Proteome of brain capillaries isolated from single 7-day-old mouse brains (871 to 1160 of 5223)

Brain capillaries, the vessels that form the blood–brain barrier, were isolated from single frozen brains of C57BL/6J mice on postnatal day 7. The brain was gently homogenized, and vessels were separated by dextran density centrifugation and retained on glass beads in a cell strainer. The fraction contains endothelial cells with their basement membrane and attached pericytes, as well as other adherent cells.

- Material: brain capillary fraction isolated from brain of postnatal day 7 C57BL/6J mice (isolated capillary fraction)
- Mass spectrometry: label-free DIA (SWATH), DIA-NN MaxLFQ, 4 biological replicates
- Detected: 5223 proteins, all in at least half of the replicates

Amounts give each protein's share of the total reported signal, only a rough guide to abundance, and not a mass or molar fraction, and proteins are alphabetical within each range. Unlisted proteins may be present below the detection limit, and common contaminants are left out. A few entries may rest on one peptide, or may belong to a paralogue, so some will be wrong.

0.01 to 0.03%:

| Symbol | Accession | Description |
| --- | --- | --- |
| Abhd12 | Q99LR1 | Lysophosphatidylserine lipase ABHD12 |
| Acad9 | Q8JZN5 | Complex I assembly factor ACAD9, mitochondrial |
| Acot9 | Q9R0X4 | Acyl-coenzyme A thioesterase 9, mitochondrial |
| Acsl1/Acsl5 | P41216 | Long-chain-fatty-acid--CoA ligase 1 |
| Actl6a | Q9Z2N8 | Actin-like protein 6A |
| Actr3 | Q99JY9 | Actin-related protein 3 |
| Afp | P02772 | Alpha-fetoprotein |
| Agk | Q9ESW4 | Acylglycerol kinase, mitochondrial |
| Agpat1 | O35083 | 1-acyl-sn-glycerol-3-phosphate acyltransferase alpha |
| Agpat3 | Q9D517 | 1-acyl-sn-glycerol-3-phosphate acyltransferase gamma |
| Aldh1a1/Aldh2/Aldh1a2/… | P24549 | Aldehyde dehydrogenase 1A1 |
| Aldh6a1 | Q9EQ20 | Methylmalonate-semialdehyde/malonate-semialdehyde dehydrogenase [acylating], mitochondrial |
| Aldh9a1 | Q9JLJ2 | 4-trimethylaminobutyraldehyde dehydrogenase |
| Apoa1 | Q00623 | Apolipoprotein A-I |
| Aqp1 | Q02013 | Aquaporin-1 |
| Arf4/Arf5/Arf2 | P61750 | ADP-ribosylation factor 4 |
| Asah1 | Q9WV54 | Acid ceramidase |
| Atp6v0a1 | Q9Z1G4 | V-type proton ATPase 116 kDa subunit a 1 |
| Atp6v1b2 | P62814 | V-type proton ATPase subunit B, brain isoform |
| Baz1b | Q9Z277 | Tyrosine-protein kinase BAZ1B |
| Bclaf1 | Q8K019 | Bcl-2-associated transcription factor 1 |
| Bst2 | Q8R2Q8 | Bone marrow stromal antigen 2 |
| Bub3 | Q9WVA3 | Mitotic checkpoint protein BUB3 |
| Cbx3 | P23198 | Chromobox protein homolog 3 |
| Ccar1 | Q8CH18 | Cell division cycle and apoptosis regulator protein 1 |
| Ccdc47 | Q9D024 | PAT complex subunit CCDC47 |
| Cd38 | P56528 | ADP-ribosyl cyclase/cyclic ADP-ribose hydrolase 1 |
| Cdipt | Q8VDP6 | CDP-diacylglycerol--inositol 3-phosphatidyltransferase |
| Cenpv | Q9CXS4 | Centromere protein V |
| Cisd1 | Q91WS0 | CDGSH iron-sulfur domain-containing protein 1 |
| Cltb | Q6IRU5 | Clathrin light chain B |
| Copa | Q8CIE6 | Coatomer subunit alpha |
| Cox6a1 | P43024 | Cytochrome c oxidase subunit 6A1, mitochondrial |
| Cpd | O89001 | Carboxypeptidase D |
| Cpsf6 | Q6NVF9 | Cleavage and polyadenylation specificity factor subunit 6 |
| Cpt2 | P52825 | Carnitine O-palmitoyltransferase 2, mitochondrial |
| Ctbp1/Ctbp2 | O88712 | C-terminal-binding protein 1 |
| Ctsz | Q9WUU7 | Cathepsin Z |
| Cttn | Q60598 | Src substrate cortactin |
| Cyfip2/Cyfip1 | Q5SQX6 | Cytoplasmic FMR1-interacting protein 2 |
| Dazap1 | Q9JII5 | DAZ-associated protein 1 |
| Dctn3 | Q9Z0Y1 | Dynactin subunit 3 |
| Ddx21 | Q9JIK5 | Nucleolar RNA helicase 2 |
| Dgkg | Q91WG7 | Diacylglycerol kinase gamma |
| Dhrs1 | Q99L04 | Dehydrogenase/reductase SDR family member 1 |
| Dhx15 | O35286 | ATP-dependent RNA helicase DHX15 |
| Dnajb11 | Q99KV1 | DnaJ homolog subfamily B member 11 |
| Dnajc11 | Q5U458 | DnaJ homolog subfamily C member 11 |
| Dnm1/Dnm2/Dnm3 | P39053 | Dynamin-1 |
| Dpm1 | O70152 | Dolichol-phosphate mannosyltransferase subunit 1 |
| Dpysl5 | Q9EQF6 | Dihydropyrimidinase-related protein 5 |
| Dysf | Q9ESD7 | Dysferlin |
| Ebp | P70245 | 3-beta-hydroxysteroid-Delta(8),Delta(7)-isomerase |
| Emc2 | Q9CRD2 | ER membrane protein complex subunit 2 |
| Emc6 | Q9CQW0 | ER membrane protein complex subunit 6 |
| Eogt | Q8BYW9 | EGF domain-specific O-linked N-acetylglucosamine transferase |
| Epb41l2 | O70318 | Band 4.1-like protein 2 |
| Ephx1 | Q9D379 | Epoxide hydrolase 1 |
| Ermp1 | Q3UVK0 | Endoplasmic reticulum metallopeptidase 1 |
| Faf2 | Q3TDN2 | FAS-associated factor 2 |
| Fasn | P19096 | Fatty acid synthase |
| Fga | E9PV24 | Fibrinogen alpha chain |
| Fis1 | Q9CQ92 | Mitochondrial fission 1 protein |
| Fkbp9 | Q9Z247 | Peptidyl-prolyl cis-trans isomerase FKBP9 |
| Folr1 | P35846 | Folate receptor alpha |
| Fscn1 | Q61553 | Fascin |
| Gdpd1 | Q9CRY7 | Lysophospholipase D GDPD1 |
| Get3 | O54984 | ATPase GET3 |
| Glb1 | P23780 | Beta-galactosidase |
| Glyr1 | Q922P9 | Cytokine-like nuclear factor N-PAC |
| Gna13 | P27601 | Guanine nucleotide-binding protein subunit alpha-13 |
| Grn | P28798 | Progranulin |
| Grpel1 | Q99LP6 | GrpE protein homolog 1, mitochondrial |
| Hmgn2 | P09602 | Non-histone chromosomal protein HMG-17 |
| Hnrnpul1 | Q8VDM6 | Heterogeneous nuclear ribonucleoprotein U-like protein 1 |
| Hspa12a/Hspa12b | Q8K0U4 | Heat shock 70 kDa protein 12A |
| Igfbp7 | Q61581 | Insulin-like growth factor-binding protein 7 |
| Itpr1 | P11881 | Inositol 1,4,5-trisphosphate-gated calcium channel ITPR1 |
| Ivd | Q9JHI5 | Isovaleryl-CoA dehydrogenase, mitochondrial |
| Kpnb1 | P70168 | Importin subunit beta-1 |
| Lasp1 | Q61792 | LIM and SH3 domain protein 1 |
| Lrpap1 | P55302 | Alpha-2-macroglobulin receptor-associated protein |
| Lrpprc | Q6PB66 | Leucine-rich PPR motif-containing protein, mitochondrial |
| Lsm8 | Q6ZWM4 | U6 snRNA-associated Sm-like protein LSm8 |
| Mapre3 | Q6PER3 | Microtubule-associated protein RP/EB family member 3 |
| Mfsd2a | Q9DA75 | Sodium-dependent lysophosphatidylcholine symporter 1 |
| Mgst3 | Q9CPU4 | Glutathione S-transferase 3, mitochondrial |
| Mlec | Q6ZQI3 | Malectin |
| Mogs | Q80UM7 | Mannosyl-oligosaccharide glucosidase |
| Mpc2 | Q9D023 | Mitochondrial pyruvate carrier 2 |
| Msn/Rdx | P26041 | Moesin |
| Mta2 | Q9R190 | Metastasis-associated protein MTA2 |
| Mtch1 | Q791T5 | Mitochondrial carrier homolog 1 |
| Mtco1 | P00397 | Cytochrome c oxidase subunit 1 |
| Myo1e/Myo1b | E9Q634 | Unconventional myosin-Ie |
| Napa | Q9DB05 | Alpha-soluble NSF attachment protein |
| Ndufa4l2 | Q4FZG9 | NADH dehydrogenase [ubiquinone] 1 alpha subcomplex subunit 4-like 2 |
| Ndufa8 | Q9DCJ5 | NADH dehydrogenase [ubiquinone] 1 alpha subcomplex subunit 8 |
| Ndufb7 | Q9CR61 | NADH dehydrogenase [ubiquinone] 1 beta subcomplex subunit 7 |
| Ndufs7 | Q9DC70 | NADH dehydrogenase [ubiquinone] iron-sulfur protein 7, mitochondrial |
| Nop58 | Q6DFW4 | Nucleolar protein 58 |
| Nos3 | P70313 | Nitric oxide synthase 3 |
| Nrm | Q8VC65 | Nurim |
| Park7 | Q99LX0 | Parkinson disease protein 7 homolog |
| Pcnt | P48725 | Pericentrin |
| Pdcd6 | P12815 | Programmed cell death protein 6 |
| Pdgfrb | P05622 | Platelet-derived growth factor receptor beta |
| Pebp1 | P70296 | Phosphatidylethanolamine-binding protein 1 |
| Pgap1 | Q3UUQ7 | GPI inositol-deacylase |
| Plod1 | Q9R0E2 | Procollagen-lysine,2-oxoglutarate 5-dioxygenase 1 |
| Ppic | P30412 | Peptidyl-prolyl cis-trans isomerase C |
| Ppp2r1a | Q76MZ3 | Serine/threonine-protein phosphatase 2A 65 kDa regulatory subunit A alpha isoform |
| Prpf40a | Q9R1C7 | Pre-mRNA-processing factor 40 homolog A |
| Prpf6 | Q91YR7 | Pre-mRNA-processing factor 6 |
| Psip1 | Q99JF8 | PC4 and SFRS1-interacting protein |
| Psma4 | Q9R1P0 | Proteasome subunit alpha type-4 |
| Ptgr3 | Q8BGC4 | Prostaglandin reductase-3 |
| Purb/Pura/Purg | O35295 | Transcriptional regulator protein Pur-beta |
| Rab18 | P35293 | Ras-related protein Rab-18 |
| Rab3a | P63011 | Ras-related protein Rab-3A |
| Rcc1 | Q8VE37 | Regulator of chromosome condensation |
| Rcn3 | Q8BH97 | Reticulocalbin-3 |
| Rnps1 | Q99M28 | RNA-binding protein with serine-rich domain 1 |
| Rrbp1 | Q99PL5 | Ribosome-binding protein 1 |
| Rtn1 | Q8K0T0 | Reticulon-1 |
| Sec62 | Q8BU14 | Translocation protein SEC62 |
| Sec63 | Q8VHE0 | Translocation protein SEC63 homolog |
| Septin9 | Q80UG5 | Septin-9 |
| Sf3b2 | Q3UJB0 | Splicing factor 3B subunit 2 |
| Sfxn1 | Q99JR1 | Sideroflexin-1 |
| Sigmar1 | O55242 | Sigma non-opioid intracellular receptor 1 |
| Slc12a2 | P55012 | Solute carrier family 12 member 2 |
| Slc25a10 | Q9QZD8 | Mitochondrial dicarboxylate carrier |
| Slc25a24 | Q8BMD8 | Mitochondrial adenyl nucleotide antiporter SLC25A24 |
| Slc44a2 | Q8BY89 | Choline transporter-like protein 2 |
| Slc7a11 | Q9WTR6 | Cystine/glutamate transporter |
| Slco1c1 | Q9ERB5 | Solute carrier organic anion transporter family member 1C1 |
| Smarca4 | Q3TKT4 | SWI/SNF-related matrix-associated actin-dependent regulator of chromatin subfamily A member 4 |
| Smarcc1/Smarcc2 | P97496 | SWI/SNF complex subunit SMARCC1 |
| Smarcc2 | Q6PDG5 | SWI/SNF complex subunit SMARCC2 |
| Smpd2 | O70572 | Sphingomyelin phosphodiesterase 2 |
| Snrpb2 | Q9CQI7 | U2 small nuclear ribonucleoprotein B'' |
| Snw1 | Q9CSN1 | SNW domain-containing protein 1 |
| Srprb | P47758 | Signal recognition particle receptor subunit beta |
| Ssr3 | Q9DCF9 | Translocon-associated protein subunit gamma |
| Stmn1/Stmn2 | P54227 | Stathmin |
| Sts | P50427 | Steryl-sulfatase |
| Stt3b | Q3TDQ1 | Dolichyl-diphosphooligosaccharide--protein glycosyltransferase subunit STT3B |
| Suclg2 | Q9Z2I8 | Succinate--CoA ligase [GDP-forming] subunit beta, mitochondrial |
| Tfam | P40630 | Transcription factor A, mitochondrial |
| Timm50 | Q9D880 | Mitochondrial import inner membrane translocase subunit TIM50 |
| Timm9 | Q9WV98 | Mitochondrial import inner membrane translocase subunit Tim9 |
| Tlcd3a | Q5ND56 | TLC domain-containing protein 3A |
| Tmed5 | Q9CXE7 | Transmembrane emp24 domain-containing protein 5 |
| Tmem11 | Q8BK08 | Transmembrane protein 11, mitochondrial |
| Tmem119 | Q8R138 | Transmembrane protein 119 |
| Tmem254 | P0DN89 | Transmembrane protein 254 |
| Tmem65 | Q4VAE3 | Transmembrane protein 65 |
| Tmx2 | Q9D710 | Thioredoxin-related transmembrane protein 2 |
| Tmx4 | Q8C0L0 | Thioredoxin-related transmembrane protein 4 |
| Tor1aip1 | Q921T2 | Torsin-1A-interacting protein 1 |
| Trim46 | Q7TNM2 | Tripartite motif-containing protein 46 |
| Tspan13 | Q9D8C2 | Tetraspanin-13 |
| Txn | P10639 | Thioredoxin |
| Txndc5 | Q91W90 | Thioredoxin domain-containing protein 5 |
| Vapa | Q9WV55 | Vesicle-associated membrane protein-associated protein A |
| Vcam1 | P29533 | Vascular cell adhesion protein 1 |
| Vsnl1/Hpcal4 | P62761 | Visinin-like protein 1 |
| Znf512 | Q69Z99 | Zinc finger protein 512 |

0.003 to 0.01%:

| Symbol | Accession | Protein name |
| --- | --- | --- |
| Acsl3 | Q9CZW4 | Fatty acid CoA ligase Acsl3 |
| Aldh3a2 | P47740 | Aldehyde dehydrogenase family 3 member A2 |
| Ap2a2 | P17427 | AP-2 complex subunit alpha-2 |
| Apoo | Q9DCZ4 | MICOS complex subunit Mic26 |
| Apool | Q78IK4 | MICOS complex subunit Mic27 |
| Arl8b | Q9CQW2 | ADP-ribosylation factor-like protein 8B |
| Atad1 | Q9D5T0 | Outer mitochondrial transmembrane helix translocase |
| Baiap2 | Q8BKX1 | BAR/IMD domain-containing adapter protein 2 |
| Cald1 | E9QA15 | Caldesmon 1 |
| Cd200 | O54901 | OX-2 membrane glycoprotein |
| Cd47 | Q61735 | Leukocyte surface antigen CD47 |
| Cdc5l | Q6A068 | Cell division cycle 5-like protein |
| Chd4 | Q6PDQ2 | Chromodomain-helicase-DNA-binding protein 4 |
| Cirbp | P60824 | Cold-inducible RNA-binding protein |
| Cmas | Q99KK2 | N-acylneuraminate cytidylyltransferase |
| Col2a1 | P28481 | Collagen alpha-1(II) chain |
| Col5a1 | O88207 | Collagen alpha-1(V) chain |
| Cox15 | Q8BJ03 | Heme A synthase COX15 |
| Ctsh | P49935 | Pro-cathepsin H |
| Cyp20a1 | Q8BKE6 | Cytochrome P450 20A1 |
| Dcn | P28654 | Decorin |
| Dctn1 | O08788 | Dynactin subunit 1 |
| Ddb1 | Q3U1J4 | DNA damage-binding protein 1 |
| Dhrs7 | Q9CXR1 | Dehydrogenase/reductase SDR family member 7 |
| Dnaja3 | Q99M87 | DnaJ homolog subfamily A member 3, mitochondrial |
| Dnajc13 | D4AFX7 | DnaJ heat shock protein family (Hsp40) member C13 |
| Dpp4 | P28843 | Dipeptidyl peptidase 4 |
| Dstn | Q9R0P5 | Destrin |
| Dync1li1 | Q8R1Q8 | Cytoplasmic dynein 1 light intermediate chain 1 |
| Ece1 | Q4PZA2 | Endothelin-converting enzyme 1 |
| Eef1d | P57776 | Elongation factor 1-delta |
| Ehd1 | Q9WVK4 | EH domain-containing protein 1 |
| Eif2s1 | Q6ZWX6 | Eukaryotic translation initiation factor 2 subunit 1 |
| Eif3h | Q91WK2 | Eukaryotic translation initiation factor 3 subunit H |
| Eif4a1 | P60843 | Eukaryotic initiation factor 4A-I |
| Eif4b | Q8BGD9 | Eukaryotic translation initiation factor 4B |
| Emc7 | Q9EP72 | Endoplasmic reticulum membrane protein complex subunit 7 |
| Fam162a | Q9D6U8 | Protein FAM162A |
| Farsb | Q9WUA2 | Phenylalanine--tRNA ligase beta subunit |
| Fgf13 | P70377 | Fibroblast growth factor 13 |
| Fmr1/Fxr1/Fxr2 | P35922 | Fragile X messenger ribonucleoprotein 1 |
| Gcdh | Q60759 | Glutaryl-CoA dehydrogenase, mitochondrial |
| Hnrnpr | Q8VHM5 | Heterogeneous nuclear ribonucleoprotein R |
| Hspa4 | Q61316 | Heat shock 70 kDa protein 4 |
| Icam1 | P13597 | Intercellular adhesion molecule 1 |
| Ifitm2/Ifitm3 | Q99J93 | Interferon-induced transmembrane protein 2 |
| Igf2r | Q07113 | Cation-independent mannose-6-phosphate receptor |
| Ilf3 | Q9Z1X4 | Interleukin enhancer-binding factor 3 |
| Itm2a | Q61500 | Integral membrane protein 2A |
| Jcad | Q5DTX6 | Junctional cadherin 5-associated protein |
| Kalrn/Trio | A2CG49 | Kalirin |
| Lamc3 | Q9R0B6 | Laminin subunit gamma-3 |
| Lamtor1 | Q9CQ22 | Ragulator complex protein LAMTOR1 |
| Ldhb | P16125 | L-lactate dehydrogenase B chain |
| Lgals9 | O08573 | Galectin-9 |
| Lrp8 | Q924X6 | Low-density lipoprotein receptor-related protein 8 |
| Lsm3 | P62311 | U6 snRNA-associated Sm-like protein LSm3 |
| Man2a1 | P27046 | Alpha-mannosidase 2 |
| Map4k4 | P97820 | Mitogen-activated protein kinase kinase kinase kinase 4 |
| Mapre2 | Q8R001 | Microtubule-associated protein RP/EB family member 2 |
| Marchf5 | Q3KNM2 | E3 ubiquitin-protein ligase MARCHF5 |
| Mest | Q07646 | Mesoderm-specific transcript protein |
| Mia3 | Q8BI84 | Transport and Golgi organization protein 1 homolog |
| Msh6 | P54276 | DNA mismatch repair protein Msh6 |
| Mtx1 | P47802 | Metaxin-1 |
| Ndufb1 | P0DN34 | NADH dehydrogenase [ubiquinone] 1 beta subcomplex subunit 1 |
| Nes | Q6P5H2 | Nestin |
| Nt5dc2 | A0A2I3BR81 | 5'-nucleotidase domain-containing 2 |
| Nup93 | Q8BJ71 | Nuclear pore complex protein Nup93 |
| Ociad1 | Q9CRD0 | OCIA domain-containing protein 1 |
| Opa1 | P58281 | Dynamin-like GTPase OPA1, mitochondrial |
| Parp1 | P11103 | Poly [ADP-ribose] polymerase 1 |
| Pcyox1 | Q9CQF9 | Prenylcysteine oxidase 1 |
| Pef1 | Q8BFY6 | Peflin |
| Pgam5 | Q8BX10 | Serine/threonine-protein phosphatase PGAM5, mitochondrial |
| Pigk | Q9CXY9 | GPI-anchor transamidase |
| Plp2 | Q9R1Q7 | Proteolipid protein 2 |
| Plpp3 | Q99JY8 | Phospholipid phosphatase 3 |
| Plxnd1 | Q3UH93 | Plexin-D1 |
| Pnpla6 | Q3TRM4 | Patatin-like phospholipase domain-containing protein 6 |
| Polr2a | P08775 | DNA-directed RNA polymerase II subunit RPB1 |
| Prxl2a | Q9CYH2 | Peroxiredoxin-like 2A |
| Psma1 | Q9R1P4 | Proteasome subunit alpha type-1 |
| Pycr2 | Q922Q4 | Pyrroline-5-carboxylate reductase 2 |
| Rabl3 | Q9D4V7 | Rab-like protein 3 |
| Rbfox3/Rbfox2/Rbfox1 | Q8BIF2 | RNA binding protein fox-1 homolog 3 |
| Rbms2/Rbms1 | Q8VC70 | RNA-binding motif, single-stranded-interacting protein 2 |
| Reep5 | Q60870 | Receptor expression-enhancing protein 5 |
| Rhog | P84096 | Rho-related GTP-binding protein RhoG |
| Rnf123 | Q5XPI3 | E3 ubiquitin-protein ligase RNF123 |
| Rps27l | Q6ZWY3 | Small ribosomal subunit protein eS27-like |
| Scamp1 | Q8K021 | Secretory carrier-associated membrane protein 1 |
| Sccpdh | Q8R127 | Saccharopine dehydrogenase-like oxidoreductase |
| Sgpl1 | Q8R0X7 | Sphingosine-1-phosphate lyase 1 |
| Slc29a1 | Q9JIM1 | Equilibrative nucleoside transporter 1 |
| Slc6a13 | P31649 | Sodium- and chloride-dependent GABA transporter 2 |
| Snap23 | O09044 | Synaptosomal-associated protein 23 |
| Snap91/Picalm | Q61548 | Clathrin coat assembly protein AP180 |
| Snrpc | Q62241 | U1 small nuclear ribonucleoprotein C |
| Sorbs2 | Q3UTJ2 | Sorbin and SH3 domain-containing protein 2 |
| Sort1 | Q6PHU5 | Sortilin |
| Sptb/Sptbn1 | P15508 | Spectrin beta chain, erythrocytic |
| Stab1 | Q8R4Y4 | Stabilin-1 |
| Stxbp1 | O08599 | Syntaxin-binding protein 1 |
| Sun2 | Q8BJS4 | SUN domain-containing protein 2 |
| Thoc1 | Q8R3N6 | THO complex subunit 1 |
| Thy1 | P01831 | Thy-1 membrane glycoprotein |
| Tia1/Tial1 | P52912 | Cytotoxic granule associated RNA binding protein TIA1 |
| Tjp2 | Q9Z0U1 | Tight junction protein 2 |
| Tkt | P40142 | Transketolase |
| Tmem14c | Q9CQN6 | Transmembrane protein 14C |
| Tomm5 | B1AXP6 | Mitochondrial import receptor subunit TOM5 homolog |
| Tpi1 | P17751 | Triosephosphate isomerase |
| Tpr | F6ZDS4 | Nucleoprotein TPR |
| Tspan14 | Q8QZY6 | Tetraspanin-14 |
| Uros | P51163 | Uroporphyrinogen-III synthase |
| Vma21 | Q78T54 | Vacuolar ATPase assembly integral membrane protein Vma21 |
| Wdr1 | O88342 | WD repeat-containing protein 1 |
| Ywhab | Q9CQV8 | 14-3-3 protein beta/alpha |
| Ywhaq | P68254 | 14-3-3 protein theta |
| Znf207 | Q9JMD0 | BUB3-interacting and GLEBS motif-containing protein ZNF207 |